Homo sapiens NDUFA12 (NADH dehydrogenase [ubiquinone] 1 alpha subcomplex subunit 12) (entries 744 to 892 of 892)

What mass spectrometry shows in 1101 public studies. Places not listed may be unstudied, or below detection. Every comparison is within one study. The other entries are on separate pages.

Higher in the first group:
- day 10 of neuronal differentiation vs undifferentiated iPSCs [human KOLF2.1J iPSCs differentiated into neurons in culture]: 2.5x (n=5)
- day 14 of neuronal differentiation vs undifferentiated iPSCs [human KOLF2.1J iPSCs differentiated into neurons in culture]: 2.6x (n=5)
- day 21 of neuronal differentiation vs undifferentiated iPSCs [human KOLF2.1J iPSCs differentiated into neurons in culture]: 2.6x (n=5)
- day 28 of neuronal differentiation vs undifferentiated iPSCs [human KOLF2.1J iPSCs differentiated into neurons in culture]: 2.7x (n=5)
- day 5 vs day 3 of doxycycline-induced NGN3 differentiation [human NGN3-inducible iPSC-derived neurons (NGN3m line) differentiated in culture]: 1.8x (n=3)
- day 13 of differentiation vs day 0 iPSCs [human Ff-I01 iPSCs differentiated into hepatocyte-like cells in 2D culture]: 1.6x (n=3)
- day 17 of differentiation vs day 0 iPSCs [human Ff-I01 iPSCs differentiated into hepatocyte-like cells in 2D culture]: 3.2x (n=2)
- day 21 of differentiation vs day 0 iPSCs [human Ff-I01 iPSCs differentiated into hepatocyte-like cells in 2D culture]: 2.4x (n=3)
- PMA vs untreated, in SNORD127-inactivated cells [human K562 cells with SNORD127 gene inactivated]: 2.1x (n=3)
- PMA vs untreated, in SNORD98-inactivated cells [human K562 cells with SNORD98 gene inactivated]: 1.9x (n=4)
- PMA vs untreated, in SNORD91A-inactivated cells [human K562 cells with SNORD91A gene inactivated]: 1.6x (n=4)
- MALAT1 knockdown vs negative control [human LM3 hepatocellular carcinoma cells]: 1.8x (n=3)
- palbociclib (7 days) vs DMSO, in serum-containing medium [human MDA-MB-231 breast cancer cells]: 1.5x (n=2)
- palbociclib (7 days) vs DMSO, serum-free medium for the last 24 h [human MDA-MB-231 breast cancer cells]: 1.5x (n=3)
- formalin-fixed paraffin-embedded vs fresh frozen preservation [WHO grade I meningioma tumour tissue from patients]: 1.5x (n=8)
- E14 (1 µM, 18 h) vs DMSO [human MM.1S multiple myeloma cells]: 1.6x (n=4)
- CAF-induced MDSC vs immature dendritic cells [monocyte-derived myeloid cells from healthy human blood donors]: 1.6x (n=3)
- IGF1 supplementation vs none, day 8 of differentiation [primary human myotubes differentiated in culture from skeletal muscle myoblasts in serum-free medium]: 1.5x (n=4)
- doxycycline-induced CDS2 knockout vs DMSO vehicle [human OMM2.5 uveal melanoma cells expressing Cas9 with a doxycycline-inducible CDS2 sgRNA]: 1.4x (n=3)
- PRLX-93936 (500 nM, 10 h) vs DMSO [human PANC-1 pancreatic cancer cells]: 1.6x (n=3)
- RMC-7977 (168 h) vs DMSO [human PANC-1 pancreatic cancer cells]: 1.6x (n=3)
- day 59 duct-like organoids vs day 13 pancreatic progenitors [pancreatic cells differentiated in vitro from human embryonic stem cell line HUES8]: 1.8x (n=3)
- 500 nM brequinar (7 days) vs DMSO [human PaTu-8902 pancreatic cancer cells]: 1.3x (n=3)
- 5 uM brequinar (24 h) vs DMSO [human PaTu-8988T pancreatic cancer cells]: 1.4x (n=3)
- day 18 vs day 0 of neuronal induction, 2D culture [human ReNcell neural stem cells differentiated into neurons]: 1.4x (n=2)
- retinoic acid in 10% FBS for 6 days vs undifferentiated [human SH-SY5Y neuroblastoma cells]: 2.9x (n=3)
- retinoic acid then retinoic acid plus TPA in 10% FBS for 6 days vs undifferentiated [human SH-SY5Y neuroblastoma cells]: 1.8x (n=3)
- retinoic acid in 3% FBS for 6 days vs undifferentiated [human SH-SY5Y neuroblastoma cells]: 1.9x (n=3)
- retinoic acid then retinoic acid plus TPA in 3% FBS for 6 days vs undifferentiated [human SH-SY5Y neuroblastoma cells]: 2.2x (n=3)
- long-term endurance training vs untrained, in men [vastus lateralis skeletal muscle of adult men]: 1.3x (n=9)
- long-term endurance training vs untrained, in women [vastus lateralis skeletal muscle of adult women]: 1.4x (n=8)
- SW620 vs SW480 cells [human SW620 colorectal adenocarcinoma cells vs human SW480 colorectal adenocarcinoma cells]: 1.5x (n=3)
- day 60 vs day 40 [intact dorsal forebrain-enriched telencephalic organoids grown from human H9 embryonic stem cells]: 1.3x (n=3)
- MVA infection (12 h) vs mock-infected (12 h) [PMA-differentiated human THP-1 macrophages]: 1.4x (n=2)
- temozolomide for 6 days vs untreated [human U251 glioblastoma cells under continuous temozolomide treatment]: 1.6x (n=5)
- TA shRNA knockdown vs no knockdown, both with doxycycline for 9 days [human WaGa Merkel cell carcinoma cells]: 2.2x (n=3)

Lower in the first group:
- PTGES3 CRISPRi knockdown vs control sgRNA [human 22Rv1 prostate cancer cells expressing CRISPRi]: 1.6x (n=3)
- riboflavin-deficient vs 1 µM riboflavin medium, 96 h [human A375 melanoma cells]: 4.6x (n=5)
- riboflavin-deficient vs 1 µM riboflavin medium, 144 h [human A375 melanoma cells]: 7.3x (n=5)
- LPS (24 h) vs untreated [differentiated polarized monolayers of human ARPE-19 cells]: 1.3x (n=3)
- EBV infection (2 days) vs uninfected [primary B cells isolated from human peripheral blood and cultured]: 1.4x (n=3)
- EBV infection (4 days) vs uninfected [primary B cells isolated from human peripheral blood and cultured]: 1.5x (n=3)
- EBV infection (7 days) vs uninfected [primary B cells isolated from human peripheral blood and cultured]: 1.5x (n=3)
- EBV infection (14 days) vs uninfected [primary B cells isolated from human peripheral blood and cultured]: 1.4x (n=3)
- MitoQ vs untreated [human BE(2)-C MYCN-amplified neuroblastoma cells]: 4.8x (n=3)
- paraquat (100 µM, 24 h) vs untreated [primary human brain microvascular endothelial cells]: 2.3x (n=3)
- 100 µM paraquat (24 h) vs untreated [primary human brain microvascular endothelial cells expanded in culture]: 2.7x (n=3)
- prototypic OROV BeAn infection vs mock [brain organoids derived from human induced pluripotent stem cells]: 1.6x (n=3)
- BT-549 triple-negative breast cancer cells vs non-tumorigenic MCF-10A cells [human BT-549 breast cancer cells vs human MCF-10A breast epithelial cells]: 3.5x (n=9)
- RS-35d (20 µM, 24 h) vs DMSO vehicle [human BxPC-3 pancreatic ductal adenocarcinoma cells]: quantified only in Control (n=3)
- SARS-CoV-2 infection (24 h) vs mock [human Calu-3 cells]: 1.3x (n=3)
- IMT1 (48 h) vs untreated [cultured human cancer cells]: 2.1x (n=5)
- IMT1 (96 h) vs untreated [cultured human cancer cells]: 3x (n=5)
- day 25 vs day 0 of differentiation [human cerebral organoids derived from stem cells]: 1.7x (n=4)
- day 43 vs day 0 of differentiation [human cerebral organoids derived from stem cells]: 1.5x (n=4)
- day 70 vs day 0 of differentiation [human cerebral organoids derived from stem cells]: 1.7x (n=4)
- day 120 vs day 0 of differentiation [human cerebral organoids derived from stem cells]: 1.9x (n=4)
- primary colorectal cancer tumour vs normal colon tissue [formalin-fixed paraffin-embedded tissue from colorectal cancer patients]: 1.6x (n=16)
- colorectal cancer tumor vs adjacent normal tissue [colon tissue from colorectal cancer patients]: 1.9x (n=45)
- colorectal cancer vs adenoma [colorectal carcinoma tissue vs colorectal adenoma tissue]: 1.5x (n=30)
- colorectal adenocarcinoma vs matched benign colonic mucosa [colorectal adenocarcinoma tissue of colorectal cancer patients vs colonic mucosa of colorectal cancer patients]: 1.7x (n=15)
- GC7 vs untreated [human DU145 prostate cancer cells]: 2.1x (n=3)
- 5 µM FRB44 vs untreated [patient-derived GNS166 glioma stem cells cultured as adherent neural stem cell cultures]: 2x (n=4)
- Barth syndrome vs non-failing donors [left ventricular heart tissue of humans]: 3.8x (n=13)
- MRPS27 knockout vs wild type [human HEK293 cells]: quantified only in wild-type (n=4)
- MRPS31 knockout vs wild type [human HEK293 cells]: quantified only in wild-type (n=4)
- GTPBP8 knockout vs wild type [mitochondria isolated from human HEK293 cells]: 9x (n=3)
- MFN2 knockout vs wild type [human HEK293 cells]: 1.5x (n=5)
- COX6B1 knockout vs wild type [human HEK293 cells]: 5.1x (n=3)
- ATP5F1B knockout vs wild type [human HEK293 cells]: 8.2x (n=3)
- SDHA knockout vs control [human HEK293 cells]: 3x (n=3)
- CRISTA (SMIM26) knockout vs scramble control [mitochondria isolated from human HEK293T cells]: 1.9x (n=4)
- DMAC1 knockout vs wild type [human HEK293T cells]: 3.7x (n=3)
- FOXRED1 knockout vs wild type [human HEK293T cells]: 1.9x (n=3)
- NDUFAF1 knockout vs wild type [human HEK293T cells]: 2.1x (n=3)
- NDUFAF4 knockout vs wild type [human HEK293T cells]: 1.8x (n=3); this study has 5 more such comparisons
- HNF4A DNA-binding domain deletion vs wild type, at day 9 [hepatic progenitor cells (day 9 of differentiation) derived from human embryonic stem cells]: 1.6x (n=4)
- HNF4A DNA-binding domain deletion vs wild type, at day 16 [immature hepatocytes (day 16 of differentiation) derived from human embryonic stem cells]: 2.6x (n=4)
- serum-free substitute vs fetal bovine serum at seeding, 2 weeks culture [3D spheroids of primary human hepatocytes]: 1.8x (n=4)
- elesclomol with CuCl2 vs vehicle (DMSO) [human HT-1080 fibrosarcoma cells]: 1.8x (n=3)
- 25 µM mitragynine (24 h) vs DMSO vehicle [human HT-29 colorectal adenocarcinoma cells]: 2.1x (n=5)
- 50 µM mitragynine (24 h) vs DMSO vehicle [human HT-29 colorectal adenocarcinoma cells]: 1.9x (n=5)
- MYLIP knockdown vs non-targeting control [lysosomes isolated by Lyso-IP from human K562 CRISPRi cells (total lysosomal extract)]: 1.4x (n=3)
- ATP6V1E1 knockdown vs non-targeting control [lysosomes isolated by Lyso-IP from human K562 CRISPRi cells (total lysosomal extract)]: 1.4x (n=3)
- chromophobe renal cell carcinoma tumour vs adjacent healthy kidney tissue [adjacent non-tumour kidney tissue from patients with chromophobe renal cell carcinoma]: 2.4x (n=10)
- diabetic kidney disease vs non-diseased kidney [formalin-fixed paraffin-embedded kidney explant tissue from humans]: 1.6x (n=5)
- day 34 vs day 22 of differentiation [kidney organoids differentiated from human induced pluripotent stem cells]: 1.5x (n=3)
- hepatocellular carcinoma tumor vs adjacent non-tumor tissue [liver tissue from patients with hepatocellular carcinoma]: 3x (n=124)
- hepatocellular carcinoma tumor vs matched adjacent non-tumor tissue [liver tissue of hepatocellular carcinoma patients]: 2.2x (n=8)
- lymphocyte-rich hepatocellular carcinoma vs adjacent normal tissue [formalin-fixed paraffin-embedded liver tissue from patients with hepatocellular carcinoma]: 3.2x (n=13)
- apalutamide-resistant vs parental [human LNCaP prostate cancer cells grown as 3D organoids in matrix]: 2.1x (n=4)
- CL1-5 cell line vs CL1-0 cell line [membrane proteins from human lung adenocarcinoma cell lines]: 3.2x (n=3)
- co-culture with neural progenitor cells vs spheroids alone [human MCF-7 breast cancer cells FACS-sorted from 3D spheroids]: 1.5x (n=4)
- TR-57 (150 nM, 48 h) vs DMSO vehicle [human MDA-MB-231 triple-negative breast cancer cells]: 4x (n=11)
- MDA-MB-231 triple-negative breast cancer cells vs non-tumorigenic MCF-10A cells [human MDA-MB-231 breast cancer cells vs human MCF-10A breast epithelial cells]: 28x (n=9)
- day 21 neural stem cells vs day 0 iPSCs [3D neural stem cell spheroids derived from human SBAD2 iPSCs by neural induction vs human SBAD2 induced pluripotent stem cells]: 1.7x (n=5)
- acinar cell carcinoma vs normal [formalin-fixed paraffin-embedded pancreas tissue from people]: 1.7x (n=9)
- pancreatic ductal adenocarcinoma vs normal [formalin-fixed paraffin-embedded pancreas tissue from people]: 2x (n=9)
- JWJ-01-306 (5 days) vs DMSO [human pancreatic ductal adenocarcinoma cells]: 1.6x (n=3)
- STAU1 knockdown vs control [human RD embryonal rhabdomyosarcoma cells]: 3.2x (n=3)
- 48 h after enzymatic dissociation vs undissociated monolayer [human induced pluripotent stem cell-derived retinal pigment epithelium monolayers]: 1.5x (n=3)
- 10 µM TBBPA vs DMSO (8 days) [in vitro differentiated human SGBS adipocytes]: 1.6x (n=4)
- differentiation for 10 days vs undifferentiated, wild type [human SH-SY5Y neuroblastoma cells]: 1.8x (n=3)
- temozolomide for 21 days vs untreated [human U251 glioblastoma cells under continuous temozolomide treatment]: 2.5x (n=5)
- 32 °C vs 37 °C in non-silencing control cells [human U-2 OS osteosarcoma cells]: 1.7x (n=4)
- oscillatory shear stress vs static [human umbilical vein endothelial cells (HUVEC) cultured under flow or static conditions]: 1.6x (n=4)
- etoposide-resistant WERI-ETOR vs parental WERI-RB1 [human WERI-RB1 retinoblastoma cells]: 1.8x (n=5)

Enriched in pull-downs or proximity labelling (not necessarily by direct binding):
- FLAG-AK2 pull-down vs empty vector pull-down, both SDA crosslinked in cells [anti-FLAG pull-downs from human 293 cells transfected with FLAG-AK2 vs anti-FLAG pull-downs from human 293 cells transfected with empty vector]: 3.2x (n=3)
- anti-SND1 pull-down vs IgG, SARS-CoV-2 infected cells [co-immunoprecipitations from human A549-ACE2 cells]: 2.3x (n=2)
- 3xFLAG-AMBRA1 pull-down vs 3xFLAG alone [anti-FLAG pull-downs from human BT-16 atypical teratoid rhabdoid tumor cells]: 2.2x (n=5)
- COX4-Flag pull-down vs COA7 knockout control [anti-FLAG pull-downs from human cultured cells]: 8.2x (n=3)
- TMEM126A-Flag pull-down vs wild-type control, digitonin [anti-FLAG pull-downs from human cultured cells]: quantified only in TMEM126A-Flag Dig (n=3)
- PHB2-BirA*-Flag pull-down vs BirA*-Flag alone [streptavidin pull-downs from human cultured cells expressing BirA*-Flag fusions]: 3.4x (n=3)
- PIH1D1 BioID vs EGFP BioID, starvation [streptavidin pull-downs of BioID-labelled proteins from human Flp-In T-REx 293 cells]: quantified only in PIH1D1 starved (n=3)
- FLAG-SFXN4 pull-down vs control pull-down [anti-FLAG pull-downs from human HEK293 cells]: 3.2x (n=3)
- COX4-FLAG pull-down vs untagged control [anti-FLAG pull-downs from human HEK293 cells]: quantified only in COX4-FLAG WT (n=3)
- APEX2-ULK1 vs APEX2 alone, both with FIP200 siRNA [APEX2 proximity-labelling streptavidin pull-downs from human HEK293 Flp-In T-REx cells]: 2.4x (n=3)
- MTS-APEX2 labelling pull-down vs negative control [streptavidin pull-downs of biotin-labelled proteins from human HEK293 cells expressing mitochondrial matrix-targeted APEX2]: quantified only in MTS-APEX2 (n=3)
- anti-SSBP1 antibody vs control IgG [antibody-guided proximity-labeling pull-downs from human HEK293T cells]: 15x (n=3)
- anti-TOMM20 antibody vs control IgG [antibody-guided proximity-labeling pull-downs from human HEK293T cells]: 13x (n=3)
- CEP70 CC1-2 fragment pull-down vs RAF1 control pull-down [anti-FLAG pull-downs from human HEK293T cells transfected with N-terminal Strep-Flag-tagged constructs]: 2.3x (n=6)
- AFG3L2-His pull-down vs cells without His-tagged bait [anti-His pull-downs from human HEK293T Flp-In T-REx cells after DSP cross-linking and digitonin lysis]: 6.1x (n=4)
- AFG3L2 E408Q-His pull-down vs cells without His-tagged bait [anti-His pull-downs from human HEK293T Flp-In T-REx cells after DSP cross-linking and digitonin lysis]: 4.1x (n=4)
- His-VHHp62 pull-down vs beads without VHHp62 [anti-His magnetic bead pull-downs from lysates of human Huh7 cells]: 5.6x (n=3)
- mEGFP-SEC22B pull-down vs mEGFP alone pull-down [GFP-Trap pull-downs from lentivirally transduced human HUVECs]: 15x (n=3)
- NDP52 IP vs control IP, both irradiated [human Group 3 medulloblastoma cells]: 2x (n=3)
- StcE E447D pull-down vs unenriched lysate [StcE E447D mucin pull-downs from human SK-BR-3 breast cancer cell lysate vs human SK-BR-3 breast cancer cell lysate]: 16x (n=3)

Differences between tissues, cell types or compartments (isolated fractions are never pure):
- density fraction 4 (endo-lysosomal-enriched EVs) vs fraction 1 (plasma membrane-enriched EVs) [extracellular vesicles isolated by density gradient from postmortem brain tissue of individuals with Alzheimer's disease]: 2.1x higher (n=8)
- density fraction 7 (mitochondria-enriched EVs) vs fraction 4 (endo-lysosomal-enriched EVs) [extracellular vesicles isolated by density gradient from postmortem brain tissue of individuals with Alzheimer's disease]: 9.2x higher (n=8)
- density fraction 8 vs fraction 1 [extracellular vesicles isolated by density gradient from postmortem brain tissue of individuals with Alzheimer's disease]: 71x higher (n=5)
- membrane/organelle fraction vs cytosol, resting cells [Homo sapiens CD4+ T cells]: 4.4x higher (n=3)
- isolated cerebral vessels vs bulk cortical tissue [cortical brain tissue of healthy adult humans]: 2.6x lower (n=4)
- embryonic stem cells vs foreskin fibroblasts [Homo sapiens]: 2x lower (n=3)
- HCT116 vs HCT15 cells, both with BSA vehicle [Homo sapiens]: 1.5x higher (n=6)
- nuclear fraction vs cytoplasmic fraction [Homo sapiens HEK293F cells]: 6.2x higher (n=4)
- hepatic stellate cells vs hepatocytes [Homo sapiens]: 7.5x lower (n=3)
- HepG2 cells vs PH5CH hepatocytes [Homo sapiens]: 2.7x higher (n=3)
- hiPS cells vs HEK293 cells, both carrying inducible KRAB-dCas9 [Homo sapiens]: 2x lower (n=3)
- KURAMOCHI vs OVSAHO cells [Homo sapiens]: 2.7x lower (n=6)
- KURAMOCHI vs NIHOVCAR3 cells [Homo sapiens]: 1.8x lower (n=6)
- KURAMOCHI vs CAOV3 cells [Homo sapiens]: 1.7x lower (n=6)
- liver sinusoidal endothelial cells vs hepatocytes [Homo sapiens]: 4.4x lower (n=3)
- MoVes vs small EVs [extracellular vesicles from human MDA-MB-231 breast cancer cells]: 31x higher (n=3)
- hSYN1::dTomato+ neurons vs SOX2::EGFP+ progenitors at day 40 [Homo sapiens]: 1.4x higher (n=3)
- hSYN1::dTomato+ neurons vs SOX2::EGFP+ progenitors at day 60 [Homo sapiens]: 1.4x higher (n=3)
- PC3 vs 22RV1 cells, both vehicle controls in full medium [Homo sapiens]: 2.8x lower (n=2)
- SCC-25 cells vs HSC-6 cells [Homo sapiens]: 1.6x lower (n=3)
- visceral vs subcutaneous adipose tissue [Homo sapiens]: 1.8x higher (n=32)
- white matter vs cortex in control brain [laser-microdissected formalin-fixed post-mortem human brain tissue]: 2.1x lower (n=3)